Protein content of human U87MG glioblastoma cells (whole-cell lysate) [1-227 of 2960]

U87MG is a widely used human glioblastoma cell line that is highly migratory in culture, which the study links to activity of the mTORC2 kinase complex. Cells were grown in low-glucose DMEM with fetal bovine serum, lysed in urea, digested with trypsin in solution and measured by label-free mass spectrometry. The distributed U87MG line is known to differ genetically from the patient tumour it was first described from, although it is still a glioblastoma line.

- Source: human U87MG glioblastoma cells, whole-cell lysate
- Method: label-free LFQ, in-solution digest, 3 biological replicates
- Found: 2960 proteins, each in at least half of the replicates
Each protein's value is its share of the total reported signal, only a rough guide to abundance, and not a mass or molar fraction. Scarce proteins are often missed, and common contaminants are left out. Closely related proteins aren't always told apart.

1. VIM – Vimentin	7.4%
2. ACTB – Actin, cytoplasmic 1	3.2%
3. GAPDH – Glyceraldehyde-3-phosphate dehydrogenase	2.5%
4. H2AC14/H2AC12/H2AJ/… – Histone H2A type 1-J	1.8%
5. HSPA5 – Endoplasmic reticulum chaperone BiP	1.7%
6. PKM – Pyruvate kinase PKM	1.6%
7. ANXA1 – Annexin A1	1.6%
8. ENO1 – Alpha-enolase	1.6%
9. H2BC14/H2BC15/H2BC9/… – Histone H2B type 1-M	1.3%
10. ALDOA – Fructose-bisphosphate aldolase A	1.1%
11. H4C1 – Histone H4	1.1%
12. LGALS1 – Galectin-1	1.1%
13. TUBB4B – Tubulin beta-4B chain	1%
14. HSPA8 – Heat shock cognate 71 kDa protein	0.89%
15. AHNAK – Neuroblast differentiation-associated protein AHNAK	0.85%
16. EEF1A1/EEF1A1P5 – Elongation factor 1-alpha 1	0.83%
17. ANXA2/ANXA2P2 – Annexin A2	0.83%
18. HSP90AA1 – Heat shock protein HSP 90-alpha	0.82%
19. MYH9 – Myosin-9	0.8%
20. TUBA1B – Tubulin alpha-1B chain	0.7%
21. TPI1 – Triosephosphate isomerase	0.69%
22. SOD1 – Superoxide dismutase [Cu-Zn]	0.67%
23. NAMPT – Nicotinamide phosphoribosyltransferase	0.63%
24. HSPD1 – 60 kDa heat shock protein, mitochondrial	0.62%
25. PPIA – Peptidyl-prolyl cis-trans isomerase A	0.61%
26. PGK1 – Phosphoglycerate kinase 1	0.6%
27. LDHA – L-lactate dehydrogenase A chain	0.58%
28. AKR1B1 – Aldo-keto reductase family 1 member B1	0.57%
29. ATP5F1B – ATP synthase F(1) complex subunit beta, mitochondrial	0.56%
30. LMNA – Prelamin-A/C	0.55%
31. FLNA – Filamin-A	0.54%
32. ANXA5 – Annexin A5	0.52%
33. YWHAZ – 14-3-3 protein zeta/delta	0.52%
34. UCHL1 – Ubiquitin carboxyl-terminal hydrolase isozyme L1	0.51%
35. EEF2 – Elongation factor 2	0.48%
36. TLN1 – Talin-1	0.47%
37. NPM1 – Nucleophosmin	0.47%
38. HSPB1 – Heat shock protein beta-1	0.45%
39. PLEC – Plectin	0.44%
40. HSP90AB1 – Heat shock protein HSP 90-beta	0.43%
41. CLTC – Clathrin heavy chain 1	0.43%
42. TPM3 – Tropomyosin alpha-3 chain	0.42%
43. HSP90B1 – Endoplasmin	0.4%
44. HSPA9 – Stress-70 protein, mitochondrial	0.4%
45. PDIA3 – Protein disulfide-isomerase A3	0.39%
46. MYL6 – Myosin light polypeptide 6	0.38%
47. PRDX1 – Peroxiredoxin-1	0.38%
48. FASN – Fatty acid synthase	0.38%
49. ATP5F1A – ATP synthase F(1) complex subunit alpha, mitochondrial	0.38%
50. RPLP2 – Large ribosomal subunit protein P2	0.37%
51. DYNC1H1 – Cytoplasmic dynein 1 heavy chain 1	0.36%
52. P4HB – Protein disulfide-isomerase	0.36%
53. HNRNPA2B1 – Heterogeneous nuclear ribonucleoproteins A2/B1	0.33%
54. ACTN4 – Alpha-actinin-4	0.3%
55. MAP1B – Microtubule-associated protein 1B	0.29%
56. PSAP – Prosaposin	0.29%
57. TPM4 – Tropomyosin alpha-4 chain	0.29%
58. CALR – Calreticulin	0.28%
59. CTSD – Cathepsin D	0.27%
60. EEF1D – Elongation factor 1-delta	0.27%
61. RCN1 – Reticulocalbin-1	0.26%
62. PHGDH – D-3-phosphoglycerate dehydrogenase	0.26%
63. CFL1 – Cofilin-1	0.26%
64. CSTB – Cystatin-B	0.26%
65. HNRNPK – Heterogeneous nuclear ribonucleoprotein K	0.26%
66. MVP – Major vault protein	0.26%
67. TAGLN2 – Transgelin-2	0.25%
68. NME2 – Nucleoside diphosphate kinase B	0.24%
69. YWHAE – 14-3-3 protein epsilon	0.24%
70. HSPE1 – 10 kDa heat shock protein, mitochondrial	0.24%
71. LDHB – L-lactate dehydrogenase B chain	0.22%
72. STIP1 – Stress-induced-phosphoprotein 1	0.22%
73. NCL – Nucleolin	0.22%
74. PFN1 – Profilin-1	0.21%
75. H3C15 – Histone H3.2	0.21%
76. MDH2 – Malate dehydrogenase, mitochondrial	0.21%
77. CALU – Calumenin	0.21%
78. SDCBP – Syntenin-1	0.2%
79. AHNAK2 – Protein AHNAK2	0.2%
80. VCP – Transitional endoplasmic reticulum ATPase	0.2%
81. MSN – Moesin	0.19%
82. VCL – Vinculin	0.19%
83. PLIN3 – Perilipin-3	0.19%
84. PPIB – Peptidyl-prolyl cis-trans isomerase B	0.18%
85. IDH1 – Isocitrate dehydrogenase [NADP] cytoplasmic	0.18%
86. GANAB – Neutral alpha-glucosidase AB	0.18%
87. EEF1G – Elongation factor 1-gamma	0.18%
88. YWHAB – 14-3-3 protein beta/alpha	0.18%
89. ACLY – ATP-citrate synthase	0.18%
90. LRRC59 – Leucine-rich repeat-containing protein 59	0.18%
91. IQGAP1 – Ras GTPase-activating-like protein IQGAP1	0.17%
92. PDIA4 – Protein disulfide-isomerase A4	0.17%
93. PGAM1 – Phosphoglycerate mutase 1	0.17%
94. TUBB – Tubulin beta chain	0.17%
95. RNH1 – Ribonuclease inhibitor	0.17%
96. DPYSL2 – Dihydropyrimidinase-related protein 2	0.17%
97. RPSA – Small ribosomal subunit protein uS2	0.17%
98. MAP4 – Microtubule-associated protein 4	0.16%
99. ACTC1/ACTA1 – Actin, alpha cardiac muscle 1	0.16%
100. H2AC6/H2AC25/H2AC4/… – Histone H2A type 1-C	0.16%
101. CAPNS1 – Calpain small subunit 1	0.16%
102. RACK1 – Small ribosomal subunit protein RACK1	0.16%
103. RAN – GTP-binding nuclear protein Ran	0.15%
104. LGALS3 – Galectin-3	0.15%
105. GPI – Glucose-6-phosphate isomerase	0.15%
106. WARS1 – Tryptophan--tRNA ligase, cytoplasmic	0.15%
107. H1-3 – Histone H1.3	0.14%
108. PARK7 – Parkinson disease protein 7	0.14%
109. G6PD – Glucose-6-phosphate 1-dehydrogenase	0.14%
110. S100A11 – Protein S100-A11	0.14%
111. RPS19 – Small ribosomal subunit protein eS19	0.14%
112. HK1 – Hexokinase-1	0.14%
113. ATP5PO – ATP synthase peripheral stalk subunit OSCP, mitochondrial	0.14%
114. RPL7 – Large ribosomal subunit protein uL30	0.13%
115. CCT3 – T-complex protein 1 subunit gamma	0.13%
116. TXN – Thioredoxin	0.13%
117. VAT1 – Synaptic vesicle membrane protein VAT-1 homolog	0.13%
118. YWHAQ – 14-3-3 protein theta	0.13%
119. PDIA6 – Protein disulfide-isomerase A6	0.13%
120. GDI2 – Rab GDP dissociation inhibitor beta	0.13%
121. PHB1 – Prohibitin 1	0.13%
122. EIF4A1 – Eukaryotic initiation factor 4A-I	0.13%
123. GARS1 – Glycine--tRNA ligase	0.13%
124. RPL4 – Large ribosomal subunit protein uL4	0.12%
125. RPS3A – Small ribosomal subunit protein eS1	0.12%
126. SND1 – Staphylococcal nuclease domain-containing protein 1	0.12%
127. VDAC1 – Non-selective voltage-gated ion channel VDAC1	0.12%
128. PCBP1 – Poly(rC)-binding protein 1	0.12%
129. SQSTM1 – Sequestosome-1	0.12%
130. CAP1 – Adenylyl cyclase-associated protein 1	0.12%
131. TUBB6 – Tubulin beta-6 chain	0.12%
132. SLC25A5 – ADP/ATP translocase 2	0.12%
133. RPLP1 – Large ribosomal subunit protein P1	0.12%
134. MDH1 – Malate dehydrogenase, cytoplasmic	0.12%
135. PEBP1 – Phosphatidylethanolamine-binding protein 1	0.12%
136. CCT2 – T-complex protein 1 subunit beta	0.12%
137. MAP1A – Microtubule-associated protein 1A	0.12%
138. RTN4 – Reticulon-4	0.12%
139. PSMD11 – 26S proteasome non-ATPase regulatory subunit 11	0.12%
140. AARS1 – Alanine--tRNA ligase, cytoplasmic	0.12%
141. COL6A3 – Collagen alpha-3(VI) chain	0.12%
142. RPS18 – Small ribosomal subunit protein uS13	0.11%
143. CSE1L – Exportin-2	0.11%
144. RAB1A – Ras-related protein Rab-1A	0.11%
145. ATP1A1 – Sodium/potassium-transporting ATPase subunit alpha-1	0.11%
146. YBX1 – Y-box-binding protein 1	0.11%
147. GOT1 – Aspartate aminotransferase, cytoplasmic	0.11%
148. PGD – 6-phosphogluconate dehydrogenase, decarboxylating	0.11%
149. HNRNPU – Heterogeneous nuclear ribonucleoprotein U	0.11%
150. MYL12A/MYL12B – Myosin regulatory light chain 12A	0.11%
151. PRDX5 – Peroxiredoxin-5, mitochondrial	0.11%
152. RPS12 – Small ribosomal subunit protein eS12	0.11%
153. HSPA6/HSPA7 – Heat shock 70 kDa protein 6	0.11%
154. KYNU – Kynureninase	0.1%
155. CCT8 – T-complex protein 1 subunit theta	0.1%
156. RPS8 – Small ribosomal subunit protein eS8	0.1%
157. GSTO1 – Glutathione S-transferase omega-1	0.1%
158. CAPN2 – Calpain-2 catalytic subunit	0.1%
159. DBI – Acyl-CoA-binding protein	0.1%
160. RPS16 – Small ribosomal subunit protein uS9	0.1%
161. UBA1 – Ubiquitin-like modifier-activating enzyme 1	0.1%
162. RPL6 – Large ribosomal subunit protein eL6	0.099%
163. CALM3/CALM2/CALM1 – Calmodulin-3	0.099%
164. SET – Protein SET	0.099%
165. WDR1 – WD repeat-containing protein 1	0.098%
166. CKAP4 – Cytoskeleton-associated protein 4	0.098%
167. SLC3A2 – Amino acid transporter heavy chain SLC3A2	0.097%
168. PSAT1 – Phosphoserine aminotransferase	0.097%
169. YWHAG – 14-3-3 protein gamma	0.096%
170. EEF1B2 – Elongation factor 1-beta	0.095%
171. TKT – Transketolase	0.093%
172. ST13/ST13P5 – Hsc70-interacting protein	0.093%
173. FLNC – Filamin-C	0.093%
174. RPS25 – Small ribosomal subunit protein eS25	0.092%
175. ENO2 – Gamma-enolase	0.091%
176. MYOF – Myoferlin	0.091%
177. CCT4 – T-complex protein 1 subunit delta	0.091%
178. HSPA4 – Heat shock 70 kDa protein 4	0.091%
179. ACTN1 – Alpha-actinin-1	0.091%
180. EIF5A/EIF5AL1 – Eukaryotic translation initiation factor 5A-1	0.091%
181. RPS27A/UBA52/UBB/… – Ubiquitin-ribosomal protein eS31 fusion protein	0.09%
182. PRKCSH – Glucosidase 2 subunit beta	0.09%
183. TCP1 – T-complex protein 1 subunit alpha	0.09%
184. PRDX6 – Peroxiredoxin-6	0.089%
185. TUBB8 – Tubulin beta-8 chain	0.089%
186. HADHA – Trifunctional enzyme subunit alpha, mitochondrial	0.089%
187. ITGB1 – Integrin beta-1	0.088%
188. CCT5 – T-complex protein 1 subunit epsilon	0.088%
189. CCT7 – T-complex protein 1 subunit eta	0.087%
190. CBR1 – Carbonyl reductase [NADPH] 1	0.087%
191. RPS13 – Small ribosomal subunit protein uS15	0.086%
192. PRKDC – DNA-dependent protein kinase catalytic subunit	0.085%
193. RAB7A – Ras-related protein Rab-7a	0.084%
194. PHB2 – Prohibitin-2	0.084%
195. MTHFD1 – C-1-tetrahydrofolate synthase, cytoplasmic	0.083%
196. MATR3 – Matrin-3	0.083%
197. SPTAN1 – Spectrin alpha chain, non-erythrocytic 1	0.083%
198. PTBP1 – Polypyrimidine tract-binding protein 1	0.082%
199. CCT6A – T-complex protein 1 subunit zeta	0.082%
200. CD44 – CD44 antigen	0.081%
201. TALDO1 – Transaldolase	0.081%
202. SPTBN1 – Spectrin beta chain, non-erythrocytic 1	0.081%
203. LAMP1 – Lysosome-associated membrane glycoprotein 1	0.081%
204. RPS3 – Small ribosomal subunit protein uS3	0.081%
205. KPNB1 – Importin subunit beta-1	0.08%
206. HNRNPM – Heterogeneous nuclear ribonucleoprotein M	0.08%
207. TFRC – Transferrin receptor protein 1	0.08%
208. ARHGDIA – Rho GDP-dissociation inhibitor 1	0.079%
209. VDAC2 – Non-selective voltage-gated ion channel VDAC2	0.078%
210. MIF – Macrophage migration inhibitory factor	0.078%
211. TUFM – Elongation factor Tu, mitochondrial	0.078%
212. RPL10A – Large ribosomal subunit protein uL1	0.078%
213. RBMX – RNA-binding motif protein, X chromosome	0.078%
214. IPO5 – Importin-5	0.077%
215. S100A10 – Protein S100-A10	0.077%
216. LONP1 – Lon protease homolog, mitochondrial	0.077%
217. LRPPRC – Leucine-rich PPR motif-containing protein, mitochondrial	0.076%
218. PABPC1/PABPC3 – Polyadenylate-binding protein 1	0.076%
219. RPLP0/RPLP0P6 – Large ribosomal subunit protein uL10	0.076%
220. HNRNPA1/HNRNPA1L2 – Heterogeneous nuclear ribonucleoprotein A1	0.076%
221. CAPZA1 – F-actin-capping protein subunit alpha-1	0.074%
222. ACTR3 – Actin-related protein 3	0.074%
223. MT2A/MT1X/MT1G/… – Metallothionein-2	0.074%
224. ACO2 – Aconitate hydratase, mitochondrial	0.074%
225. RPS9 – Small ribosomal subunit protein uS4	0.074%
226. CLTA – Clathrin light chain A	0.074%
227. RPN1 – Dolichyl-diphosphooligosaccharide--protein glycosyltransferase subunit 1	0.073%

Vimentin is by far the most abundant protein, well ahead of cytoplasmic actin, which fits the strongly mesenchymal character of this line. Galectin-1, annexin A1, aldose reductase (AKR1B1) and NAMPT also rank high, next to the expected glycolytic enzymes, histones and chaperones. Motility-related cytoskeletal proteins such as myosin-9, talin-1, filamin-A and tropomyosin-3 are among the abundant proteins.